**Mus musculus Slc22a16 (Solute carrier family 22 member 16) [Q497L8]**

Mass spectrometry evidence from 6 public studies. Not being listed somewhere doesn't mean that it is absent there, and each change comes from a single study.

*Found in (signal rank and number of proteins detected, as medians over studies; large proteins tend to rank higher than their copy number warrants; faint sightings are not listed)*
* sperm [#1900 of 4200 (3 studies, 1700 to 2800)]
* round spermatids [#2600 of 6100 (2 studies, 720 to 4600)]
* testis [#5000 of 8400 (1 study)]

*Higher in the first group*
* early diplotene vs late pachytene spermatocytes — sorted male germ cells from mouse testis — 1.9x (n=3)